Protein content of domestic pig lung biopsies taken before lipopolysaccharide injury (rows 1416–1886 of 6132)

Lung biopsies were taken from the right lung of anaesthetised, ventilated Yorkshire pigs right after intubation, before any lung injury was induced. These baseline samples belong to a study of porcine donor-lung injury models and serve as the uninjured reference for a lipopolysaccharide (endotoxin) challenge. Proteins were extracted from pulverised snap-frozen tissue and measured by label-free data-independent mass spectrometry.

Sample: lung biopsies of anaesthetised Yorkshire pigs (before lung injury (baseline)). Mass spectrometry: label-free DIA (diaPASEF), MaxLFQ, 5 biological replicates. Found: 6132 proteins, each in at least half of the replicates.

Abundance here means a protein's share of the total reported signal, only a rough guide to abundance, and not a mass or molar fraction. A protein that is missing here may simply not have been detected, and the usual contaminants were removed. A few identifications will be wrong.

Gene	Protein name	Abundance (ppm)
NNT	proton-translocating NAD(P)(+) transhydrogenase	120
CFL2	Cofilin-2	120
FLII	FLII actin remodeling protein	120
PROS1	Protein S	120
SPARCL1	SPARC like 1	120
PABPN1	Poly(A)-binding protein nuclear 1	120
MX2	Interferon-induced GTP-binding protein Mx2	120
ADK	Adenosine kinase	120
FKBP3	peptidylprolyl isomerase	120
VWF	von Willebrand factor	120
EIF3C	Eukaryotic translation initiation factor 3 subunit C	120
ACSL1	Long-chain-fatty-acid--CoA ligase	120
SEC23A	Protein transport protein SEC23	120
MTA2	Metastasis associated 1 family member 2	120
SCCPDH	Uncharacterized protein	120
COLGALT1	Collagen beta(1-O)galactosyltransferase 1	120
STRBP	Spermatid perinuclear RNA-binding protein	120
CD63	Tetraspanin	110
EIF3B	Eukaryotic translation initiation factor 3 subunit B	110
KANK3	KN motif and ankyrin repeat domains 3	110
MRC1	Mannose receptor C-type 1	110
GUSB	Beta-glucuronidase	110
PMAP-23	Cathelicidin antimicrobial peptide preproprotein	110
ATP6V1E1	V-type proton ATPase subunit E 1	110
SEC13	Protein SEC13 homolog	110
CTSA	Carboxypeptidase	110
RBM39	RNA binding motif protein 39	110
DCPS	m7GpppX diphosphatase	110
XPO1	Exportin 1	110
VSIG2	V-set and immunoglobulin domain containing 2	110
GLIPR2	Golgi-associated plant pathogenesis-related protein 1	110
TCEA1	Transcription elongation factor	110
MAP2K1	Dual specificity mitogen-activated protein kinase kinase 1	110
ALDH16A1	Aldehyde dehydrogenase 16 family member A1	110
YBX3	Y-box binding protein 3	110
CDIPT	CDP-diacylglycerol--inositol 3-phosphatidyltransferase	110
RTCA	RNA 3'-terminal phosphate cyclase	110
AHNAK2	PDZ domain-containing protein	110
LGALS9	Galectin	110
A0A5G2RFW9		110
ACADM	Medium-chain specific acyl-CoA dehydrogenase, mitochondrial	110
TPPP	Tubulin polymerization promoting protein	110
HACD3	Very-long-chain (3R)-3-hydroxyacyl-CoA dehydratase	110
PROC	Vitamin K-dependent protein C	110
ERGIC1	Endoplasmic reticulum-Golgi intermediate compartment protein	110
PPBP	Platelet basic protein	110
DPP3	Dipeptidyl peptidase 3	110
CPT2	Carnitine palmitoyltransferase 2	110
GPX4	Phospholipid hydroperoxide glutathione peroxidase	110
STXBP5	Syntaxin binding protein 5	110
MTCH2	Mitochondrial carrier homolog 2	110
LANCL2	LanC like 2	110
CYB5R1	cytochrome-b5 reductase	110
EFEMP2	EGF containing fibulin extracellular matrix protein 2	110
ITIH5	Inter-alpha-trypsin inhibitor heavy chain 5	110
TBCB	Cytoskeleton-associated protein 1	110
SKIC8	WD repeat domain 61	110
QKI	KH domain-containing RNA-binding protein QKI	110
MARS1	Methionine--tRNA ligase, cytoplasmic	110
HARS1	Histidine--tRNA ligase, cytoplasmic	110
EPS15	Epidermal growth factor receptor pathway substrate 15	110
PPIC	Peptidyl-prolyl cis-trans isomerase	110
A0A8W4F753	Ig-like domain-containing protein	110
PRKACB	cAMP-dependent protein kinase catalytic subunit beta	110
UCHL3	Ubiquitin carboxyl-terminal hydrolase	110
PLXDC2	Plexin domain containing 2	110
TMED5	Transmembrane p24 trafficking protein 5	110
TARS1	threonine--tRNA ligase	110
CASP7	Caspase 7	110
XPNPEP1	X-prolyl aminopeptidase 1	110
CNP	2',3'-cyclic-nucleotide 3'-phosphodiesterase	110
ESYT2	Extended synaptotagmin 2	110
LSM5	U6 snRNA-associated Sm-like protein LSm5	110
SORBS2	Sorbin and SH3 domain containing 2	110
MEN1	Menin	110
NDUFS7	NADH:ubiquinone oxidoreductase core subunit S7	110
RAB32	Ras-related protein Rab-32	110
VPS4A	vesicle-fusing ATPase	110
SEC24C	SEC24 homolog C, COPII coat complex component	110
OLA1	Obg-like ATPase 1	110
PSMD4	26S proteasome non-ATPase regulatory subunit 4	110
EIF3J	Eukaryotic translation initiation factor 3 subunit J	110
DKC1	Dyskerin pseudouridine synthase 1	110
EFEMP1	EGF containing fibulin extracellular matrix protein 1	110
RBX1	E3 ubiquitin-protein ligase RBX1	110
CPPED1	Serine/threonine-protein phosphatase CPPED1	110
STXBP1	Syntaxin binding protein 1	110
F2Z509		110
STOML2	Stomatin like 2	110
CYC1	Cytochrome c1	110
NECAP2	Adaptin ear-binding coat-associated protein 2 isoform 1	110
ARPC1A	Actin-related protein 2/3 complex subunit	110
PPID	Peptidylprolyl isomerase D	110
FECH	Ferrochelatase	110
RPA1	Replication protein A subunit	110
VAPB	VAMP associated protein B and C	110
EFTUD2	116 kDa U5 small nuclear ribonucleoprotein component	110
AGPAT1	1-acylglycerol-3-phosphate O-acyltransferase 1	110
ALDH4A1	Multifunctional fusion protein	110
TECR	Trans-2,3-enoyl-CoA reductase	110
RIDA	2-iminobutanoate/2-iminopropanoate deaminase	110
DPP7	Dipeptidyl peptidase 7	110
ADSS2	Adenylosuccinate synthetase isozyme 2	110
AFDN	Afadin, adherens junction formation factor	110
TUBB6	Tubulin beta chain	110
EML4	Echinoderm microtubule-associated protein-like 4	110
BPHL	Biphenyl hydrolase like	110
EPS8L2	EPS8 like 2	110
FAM98B	Family with sequence similarity 98 member B	110
FUCA1	Alpha-L-fucosidase	110
SUMO1	Small ubiquitin-related modifier 1	110
QSOX1	Sulfhydryl oxidase	110
CEPT1	Choline/ethanolaminephosphotransferase 1	110
PPP1R7	Protein phosphatase 1 regulatory subunit 7	110
NSF	Vesicle-fusing ATPase	110
KLKB1	Kallikrein B1	110
FARSB	Phenylalanine--tRNA ligase beta subunit	110
NOP58	NOP58 ribonucleoprotein	110
ADGRE1	Adhesion G protein-coupled receptor E1	110
PRMT5	Protein arginine N-methyltransferase 5	110
SGCD	Sarcoglycan delta	110
TSN	Translin	110
A0A287AV28	Glycerol-3-phosphate dehydrogenase	110
CARHSP1	Calcium regulated heat stable protein 1	110
HEXB	Beta-hexosaminidase	110
RPA3	Replication protein A3	110
CLTA	Clathrin light chain	110
MYL1	Myosin light chain 1	100
HSD17B4	Hydroxysteroid 17-beta dehydrogenase 4	100
CMBL	Carboxymethylenebutenolidase homolog	100
ISG15	ISG15 ubiquitin like modifier	100
GLRX3	Glutaredoxin 3	100
SEPHS1	selenide, water dikinase	100
ADI1	Acireductone dioxygenase	100
CACYBP	Calcyclin-binding protein	100
FARP1	FERM, ARH/RhoGEF and pleckstrin domain protein 1	100
CRYL1	Crystallin lambda 1	100
AIP	Aryl hydrocarbon receptor interacting protein	100
TNFRSF6	FAS-associated death domain protein	100
A0A8W4FPR2		100
CFD	Complement factor D	100
STK24	Serine/threonine kinase 24	100
COPS8	COP9 signalosome complex subunit 8	100
COPS2	COP9 signalosome subunit 2	100
SF3A1	Splicing factor 3a subunit 1	100
TOP1	DNA topoisomerase I	100
SORT1	Sortilin 1	100
NCKAP1	Nck-associated protein 1	100
ALYREF	Aly/REF export factor	100
CD177	CD177 molecule	100
TFAM	Transcription factor A, mitochondrial	100
FLOT2	Flotillin	100
STX7	Syntaxin-7	100
SLC25A1	Solute carrier family 25 member 1	100
CACNA2D1	Calcium voltage-gated channel auxiliary subunit alpha2delta 1	100
ATP6V0C	V-type proton ATPase proteolipid subunit	100
VARS1	Valine--tRNA ligase	100
EIF3L	Eukaryotic translation initiation factor 3 subunit L	100
ACTR1B	Actin related protein 1B	100
DHRS11	Dehydrogenase/reductase 11	100
LOC100522401	FAM21/CAPZIP domain-containing protein	100
PDE5A	Phosphodiesterase	100
CAB39	Calcium-binding protein 39	100
SH3GLB2	Endophilin-B2	100
A0A5G2RC45		100
RAB27A	Ras-related protein Rab-27A	100
SULT1A3	Sulfotransferase	100
THRAP3	Thyroid hormone receptor-associated protein 3	100
DERL1	Derlin	100
TMEM33	Transmembrane protein 33	100
SNAP23	Synaptosomal-associated protein	100
OXSR1	Serine/threonine-protein kinase OSR1	100
RHAG	Rh associated glycoprotein	100
MAPK14	Mitogen-activated protein kinase 14	100
OCIAD1	OCIA domain-containing protein 1	100
ARPIN	Arpin	100
CSRP2	Cysteine and glycine-rich protein 2	100
DCTN1	Dynactin subunit 1	100
SLC1A5	Amino acid transporter	100
APOR	Apolipoprotein R	100
SEC23B	Protein transport protein SEC23	100
CD82	Tetraspanin	100
DPM1	Dolichol-phosphate mannosyltransferase subunit 1	100
PPIL1	Peptidyl-prolyl cis-trans isomerase	100
ARMT1	Sugar phosphate phosphatase	100
DNAJA1	DnaJ heat shock protein family (Hsp40) member A1	100
DHRS7	Dehydrogenase/reductase 7	100
SLC25A12	Solute carrier family 25 member 12	100
ACSS1	Acetyl-coenzyme A synthetase	100
STK10	non-specific serine/threonine protein kinase	100
PPT1	Palmitoyl-protein thioesterase 1	100
PREP	Prolyl endopeptidase	100
TMX3	Protein disulfide-isomerase TMX3 isoform 1	100
LOC110255360	VLIG-type G domain-containing protein	100
PTGR3	Prostaglandin reductase 3	100
KLC1	Kinesin light chain	100
PPP1R12A	Protein phosphatase 1 regulatory subunit	99
QARS1	glutamine--tRNA ligase	99
ETFDH	Electron transfer flavoprotein-ubiquinone oxidoreductase	99
LGALS3BP	Galectin-3-binding protein	99
VKORC1L1	vitamin-K-epoxide reductase (warfarin-sensitive)	99
EIF2AK2	Eukaryotic translation initiation factor 2 alpha kinase 2	99
PTGIS	Prostaglandin I2 synthase	99
PRTN3	Proteinase 3	99
A0A287BH52	IF rod domain-containing protein	99
PTPA	Serine/threonine-protein phosphatase 2A activator	99
FMO5	Flavin-containing monooxygenase 5	98
NCF2	Neutrophil cytosolic factor 2	98
PODXL	Podocalyxin	98
CASP3	Caspase 3	98
SEPTIN8	Septin 8	98
MX1	MX dynamin like GTPase 1	98
SGPL1	Sphingosine-1-phosphate lyase 1	98
STXBP3	Syntaxin binding protein 3	98
ROCK2	Rho-associated protein kinase 2	98
HDHD2	Haloacid dehalogenase like hydrolase domain containing 2	98
A0A286ZJL9	Ig-like domain-containing protein	97
CHORDC1	Cysteine and histidine-rich domain-containing protein 1	97
RAP2A	Ras-related protein Rap-2a	97
BAX	BCL2 associated X, apoptosis regulator	97
NCLN	BOS complex subunit NCLN	97
ESAM	Endothelial cell adhesion molecule	97
NPTN	Neuroplastin	97
TOP2A	DNA topoisomerase 2-alpha	97
HEXA	Beta-hexosaminidase	97
ECHDC1	Ethylmalonyl-CoA decarboxylase 1	97
DSP	Desmoplakin	97
PMAP37	Antibacterial peptide PMAP-37	96
SAE1	SUMO-activating enzyme subunit 1	96
SNX6	Sorting nexin	96
SF3B1	Splicing factor 3b subunit 1	96
ELOC	Elongin-C	96
ARHGAP17	Rho GTPase activating protein 17	96
RFTN1	Raftlin, lipid raft linker 1	96
HEBP1	Heme-binding protein 1	96
LOC100158011	BPTI/Kunitz inhibitor domain-containing protein	96
EIF3E	Eukaryotic translation initiation factor 3 subunit E	96
GPS1	G protein pathway suppressor 1	96
TRIM25	Tripartite motif containing 25	95
IARS1	isoleucine--tRNA ligase	95
STIM1	Stromal interaction molecule 1	95
UQCRB	Cytochrome b-c1 complex subunit 7	95
TOLLIP	Toll interacting protein	95
FCGRT	Fc gamma receptor and transporter	95
ASPH	Aspartate beta-hydroxylase	95
DR1	Protein Dr1	95
ARHGAP45	Rho GTPase activating protein 45	95
CHMP4B	Charged multivesicular body protein 4B	95
A0A286ZQC1		94
OSGEP	tRNA N6-adenosine threonylcarbamoyltransferase	94
ABCE1	ATP binding cassette subfamily E member 1	94
LRPAP1	Alpha-2-macroglobulin receptor-associated protein	94
NQO2	N-ribosyldihydronicotinamide:quinone reductase 2	94
PPP2R5D	Serine/threonine-protein phosphatase 2A 56 kDa regulatory subunit	94
STRAP	Serine-threonine kinase receptor-associated protein	94
PLIN3	Perilipin-3	94
PCBD2	4a-hydroxytetrahydrobiopterin dehydratase	93
HMGB3	High mobility group protein B3 isoform b	93
RAB23	RAB23, member RAS onco family	93
RAD23A	UV excision repair protein RAD23	93
PLEK	Pleckstrin	93
MBNL1	Muscleblind like splicing regulator 1	93
SMC3	Structural maintenance of chromosomes protein	93
GLYR1	Cytokine-like nuclear factor N-PAC	93
PTGR2	Prostaglandin reductase 2	93
RP2	Protein XRP2	93
TMEM97	Transmembrane protein 97	93
SUCLA2	Succinate--CoA ligase [ADP-forming] subunit beta, mitochondrial	93
LMOD1	Leiomodin-1	93
GCLC	Glutamate--cysteine ligase	92
ARHGEF7	Rho guanine nucleotide exchange factor 7	92
PPP2CA	Serine/threonine-protein phosphatase 2A catalytic subunit alpha isoform	92
FIS1	Mitochondrial fission 1 protein	92
COPG1	Coatomer subunit gamma	92
AP1G1	AP-1 complex subunit gamma	92
CPSF6	Cleavage and polyadenylation specificity factor subunit 6	92
UPF1	UPF1 RNA helicase and ATPase	92
ARL1	ADP-ribosylation factor-like protein 1	92
NDUFA9	NADH:ubiquinone oxidoreductase subunit A9	92
SNX1	Sorting nexin-1	92
CLEC14A	C-type lectin domain containing 14A	92
ECM1	Extracellular matrix protein 1	92
XPNPEP2	Xaa-Pro aminopeptidase 2	92
TM9SF3	Transmembrane 9 superfamily member	91
KPNA4	Importin subunit alpha	91
ALDH1A3	Aldehyde dehydrogenase 1 family member A3	91
EIF2S3B	protein-synthesizing GTPase	91
DNM1L	Dynamin 1 like	91
PALM	Paralemmin	91
GATD3	Glutamine amidotransferase class 1 domain containing 3	91
LOC100154047	Peptidase S1 domain-containing protein	91
TRAPPC9	Trafficking protein particle complex subunit 9	91
CBX1	Chromobox 1	91
LOC100626015	Nodal modulator 1	91
DST	Dystonin	91
STAM	Signal transducing adaptor molecule	91
NRP1	Neuropilin	90
C1QC	Complement C1q C chain	90
RAB11A	Ras-related protein Rab-11A	90
ACADL	Long-chain specific acyl-CoA dehydrogenase, mitochondrial	90
FHOD1	Formin homology 2 domain containing 1	90
A0A5G2QC13		90
LAMTOR3	Ragulator complex protein LAMTOR3	90
PRPS2	ribose-phosphate diphosphokinase	90
IGBP1	Immunoglobulin binding protein 1	90
LIMD1	LIM domain containing 1	90
ENPP1	Ectonucleotide pyrophosphatase/phosphodiesterase 1	90
ADRM1	Proteasomal ubiquitin receptor ADRM1	90
NCSTN	Nicastrin	90
IQGAP2	IQ motif containing GTPase activating protein 2	90
ARHGEF1	Rho guanine nucleotide exchange factor 1	90
SF3B6	Splicing factor 3B subunit 6	90
XPO5	Exportin 5	90
EIF3G	Eukaryotic translation initiation factor 3 subunit G	90
LOC102163838	Non-secretory ribonuclease	90
CEMIP2	hyaluronoglucosaminidase	90
PTK7	Protein tyrosine kinase 7 (inactive)	90
RBKS	Ribokinase	90
DUSP3	Dual specificity protein phosphatase	90
CASP6	Caspase 6	90
PRPSAP2	Phosphoribosyl pyrophosphate synthase-associated protein 2 isoform 6	89
PPP4C	Serine/threonine-protein phosphatase	89
PLD3	Phospholipase D family member 3	89
TOMM70	Mitochondrial import receptor subunit TOM70	89
HSDL2	Hydroxysteroid dehydrogenase like 2	89
GARS1	Glycine--tRNA ligase	89
NOP56	NOP56 ribonucleoprotein	89
MAN2B1	Alpha-mannosidase	89
TPRKB	EKC/KEOPS complex subunit TPRKB	89
TMX4	Thioredoxin related transmembrane protein 4	89
RPS6KA3	Ribosomal protein S6 kinase	89
NDUFB6	NADH dehydrogenase [ubiquinone] 1 beta subcomplex subunit 6	89
GFPT1	Glutamine--fructose-6-phosphate aminotransferase [isomerizing] 1	88
PYGM	Alpha-1,4 glucan phosphorylase	88
ApoN	Ovarian and testicular apolipoprotein N	88
RCC2	Regulator of chromosome condensation 2	88
RGCC	Regulator of cell cycle	88
MPDU1	Mannose-P-dolichol utilization defect 1 protein	88
ARF5	ADP ribosylation factor 5	88
GFUS	GDP-L-fucose synthase	88
CA8	Carbonic anhydrase 8	88
ME2	Malic enzyme	88
MESD	LRP chaperone MESD	88
TKFC	Triokinase/FMN cyclase	87
RNASE4	Ribonuclease 4	87
NDUFV1	NADH dehydrogenase [ubiquinone] flavoprotein 1, mitochondrial	87
ACYP1	Acylphosphatase-1	87
COPS4	COP9 signalosome complex subunit 4	87
LOC100155195	GB1/RHD3-type G domain-containing protein	87
GTF2I	General transcription factor II-I isoform 1	87
ARL3	ADP-ribosylation factor-like protein 3	87
FARSA	phenylalanine--tRNA ligase	87
HCFC1	Host cell factor C1	87
NRM	Nurim	86
NIBAN1	Niban apoptosis regulator 1	86
MISP3	A-kinase anchor protein 2 C-terminal domain-containing protein	86
ATP5ME	ATP synthase F(0) complex subunit e, mitochondrial	86
PACS1	Phosphofurin acidic cluster sorting protein 1	86
SRPRB	Signal recognition particle receptor subunit beta	86
PEF1	Penta-EF-hand domain containing 1	86
NEK9	NIMA related kinase 9	86
CUL3	Cullin-3	86
ABRACL	Costars family protein ABRACL	86
SUPT16H	FACT complex subunit	86
TARDBP	TAR DNA-binding protein 43	86
UBA2	SUMO-activating enzyme subunit 2	85
COPG2	Coatomer subunit gamma	85
SLMAP	Sarcolemmal membrane-associated protein	85
AHSA1	Activator of HSP90 ATPase activity 1	85
RCN2	Reticulocalbin 2	85
SDHC	Succinate dehydrogenase cytochrome b560 subunit, mitochondrial	85
A0A287BTB8		85
ERLIN2	Erlin	85
PPIH	Peptidyl-prolyl cis-trans isomerase	85
COX6A1	Cytochrome c oxidase subunit	85
COBLL1	Cordon-bleu WH2 repeat protein like 1	85
SCFD1	Sec1 family domain containing 1	84
TPP2	Tripeptidyl-peptidase 2	84
PTK2	non-specific protein-tyrosine kinase	84
PSAP	Prosaposin	84
TRIP11	Thyroid hormone receptor interactor 11	84
PRKAG1	5'-AMP-activated protein kinase subunit gamma-1	84
PITPNB	Phosphatidylinositol transfer protein beta isoform	84
PGAM5	PGAM family member 5, mitochondrial serine/threonine protein phosphatase	84
THOP1	Thimet oligopeptidase 1	84
A0A5G2R9S6		84
AIMP1	Aminoacyl tRNA synthetase complex interacting multifunctional protein 1	84
PTP4A1	Protein tyrosine phosphatase 4A1	84
A0A286ZSP8	Gamma-interferon-inducible protein 16 isoform 1	84
UBLCP1	Ubiquitin-like domain-containing CTD phosphatase 1	83
C6	Complement component C6	83
ATIC	Bifunctional purine biosynthesis protein ATIC	83
SMAD3	Mothers against decapentaplegic homolog 3	83
CD46	Membrane cofactor protein	83
MT-CO1	Cytochrome c oxidase subunit 1	83
PIP4K2C	Phosphatidylinositol 5-phosphate 4-kinase type-2 gamma isoform a	83
DERA	Deoxyribose-phosphate aldolase	83
F12	Coagulation factor XII	83
PLIN5	Perilipin 5	83
A0A5G2R2L7		83
EIF3D	Eukaryotic translation initiation factor 3 subunit D	83
F9	Coagulation factor IX	83
MICOS13	MICOS complex subunit MIC13	83
U2SURP	U2 snRNP associated SURP domain containing	83
TRA2B	Transformer-2 protein homolog beta	82
CDC5L	Cell division cycle 5 like	82
CLINT1	Clathrin interactor 1	82
RTRAF	RNA transcription, translation and transport factor protein	82
F1RRB7		82
TRPM7	non-specific serine/threonine protein kinase	82
SH3KBP1	SH3 domain-containing kinase-binding protein 1	82
BIN2	Bridging integrator 2	82
TAOK3	TAO kinase 3	82
CUL4B	Cullin 4B	81
SEC24D	SEC24 homolog D, COPII coat complex component	81
SEPTIN4	Septin 4	81
NPLOC4	NPL4 homolog, ubiquitin recognition factor	81
CSNK1A1	Casein kinase 1 alpha 1	81
EIF4E	Eukaryotic translation initiation factor 4E	81
EPN1	Epsin 1	81
RSC1A1	Regulator of solute carriers 1	81
SYNM	Synemin	81
FUCA2	Alpha-L-fucosidase	81
STAMBP	STAM binding protein	80
SCIN	Scinderin	80
FMNL2	Formin like 2	80
SH3GLB1	Endophilin-B1	80
GOLGA7	Golgin subfamily A member 7	80
WDR5	WD repeat domain 5	80
SSRP1	FACT complex subunit SSRP1	80
FUBP3	Far upstream element binding protein 3	80
CTNNBL1	Catenin beta like 1	80
GSTK1	Glutathione S-transferase kappa 1	80
EIF3H	Eukaryotic translation initiation factor 3 subunit H	80
LOC100621521	SH3 domain-containing protein	80
HUWE1	E3 ubiquitin-protein ligase HUWE1	80
SORD	Sorbitol dehydrogenase	79
FBP1	Fructose-1,6-bisphosphatase 1	79
H6PD	GDH/6PGL endoplasmic bifunctional protein	79
FXR1	RNA-binding protein FXR1	79
TMBIM1	Transmembrane BAX inhibitor motif containing 1	79
RAB4B	Ras-related protein Rab-4	79
TBXAS1	Thromboxane-A synthase	79
TNXB	Tenascin XB	79
SMARCA5	SWI/SNF related, matrix associated, actin dependent regulator of chromatin, subfamily a, member 5	79
RAB35	Ras-related protein Rab-35	79
DOCK2	Dedicator of cytokinesis 2	79
THUMPD1	THUMP domain containing 1	79
ZNF207	Zinc finger protein 207	79
MYO1F	Myosin IF	79
USP7	Ubiquitin carboxyl-terminal hydrolase 7	79
CYP2B6B	Cytochrome P450 family 2 subfamily B member 6B	79
GYS1	Glycogen [starch] synthase	78
CERS2	sphingosine N-acyltransferase	78
CMPK2	Cytidine/uridine monophosphate kinase 2	78
RGN	Regucalcin	78
PDAP1	PDGFA associated protein 1	78
YES1	Tyrosine-protein kinase	78
FBXO7	F-box protein 7	78
A0A287AAG8	VWFA domain-containing protein	78
ARPC5L	Actin-related protein 2/3 complex subunit 5	78
LCP2	Lymphocyte cytosolic protein 2	78
LETM1	Mitochondrial proton/calcium exchanger protein	78
FCGR3A	Low affinity immunoglobulin gamma Fc region receptor III-A	78
SCAMP3	Secretory carrier-associated membrane protein	78
EIF3M	Eukaryotic translation initiation factor 3 subunit M	78
ARSD	Arylsulfatase D	78
EIF5	Eukaryotic translation initiation factor 5	78
LARS1	leucine--tRNA ligase	78
CD14	Monocyte differentiation antigen CD14	77
TPD52	Tumor protein D52	77